**Slx9, SLX9 ribosome biogenesis factor, Rattus norvegicus**

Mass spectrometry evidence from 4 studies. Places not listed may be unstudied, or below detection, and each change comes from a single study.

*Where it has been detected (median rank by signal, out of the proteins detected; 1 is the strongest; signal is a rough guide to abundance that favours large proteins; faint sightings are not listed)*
- INS-1E cells  #3600 of 10000 (1 study)
- PC12 cells  #2400 of 3900 (1 study)
- RCS cells  #2300 of 3400 (1 study)
- spinal cord  #4900 of 7100 (1 study)

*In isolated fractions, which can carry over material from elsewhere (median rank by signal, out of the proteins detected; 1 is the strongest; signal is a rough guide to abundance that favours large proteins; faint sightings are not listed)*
- INS-1E cells, nucleus  #1200 of 9300 (1 study)

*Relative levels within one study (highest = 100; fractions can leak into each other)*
- fractions of INS-1E cells: nucleus 100, whole 16, cytoplasm 12, membranes 10

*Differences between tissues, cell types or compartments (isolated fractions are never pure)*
- cytoplasm vs total lysate [Rattus norvegicus INS-1E cells]: 1.7-fold lower (n=3)
- membrane fraction vs total lysate [Rattus norvegicus INS-1E cells]: 1.9-fold lower (n=3)
- nucleus vs total lysate [Rattus norvegicus INS-1E cells]: 5.8-fold higher (n=3)